# Schizosaccharomyces pombe SPBP16F5.06 Uncharacterized RNA-binding protein P16F5.06

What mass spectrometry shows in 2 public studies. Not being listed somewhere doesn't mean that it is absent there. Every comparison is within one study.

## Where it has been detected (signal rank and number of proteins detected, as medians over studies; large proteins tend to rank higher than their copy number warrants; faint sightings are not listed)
* cultured cells	rank 1600 of 2400 (1 study)

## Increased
* thiamine (3 h, slp1 repression) vs no thiamine (3 h), in fission yeast p41-nmt1:slp1 cells grown in EMM: 2.1× (n=4)

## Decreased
* phosphate-free medium for 4 h vs before starvation, in Schizosaccharomyces pombe whole-cell lysates: 1.3×
* phosphate-free medium for 8 h vs before starvation, in Schizosaccharomyces pombe whole-cell lysates: 1.3×
* phosphate-free medium for 12 h vs before starvation, in Schizosaccharomyces pombe whole-cell lysates: 1.3×